== prohibitin-2 (NP_001230485.1), Sus scrofa ==

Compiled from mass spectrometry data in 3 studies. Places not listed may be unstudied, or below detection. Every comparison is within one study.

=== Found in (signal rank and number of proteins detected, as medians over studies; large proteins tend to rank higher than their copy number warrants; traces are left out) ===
- heart: no. 290 of 1300 (2 studies, 270 to 300)
- muscle satellite cells: no. 440 of 2700 (1 study)
- skeletal muscle (thigh): no. 380 of 1700 (1 study)
- skeletal muscle: no. 410 of 1800 (2 studies, 320 to 500)
- skeletal muscle (upper arm): no. 410 of 1600 (1 study)
- biceps femoris muscle: no. 390 of 910 (1 study)
- triceps brachii muscle: no. 440 of 950 (1 study)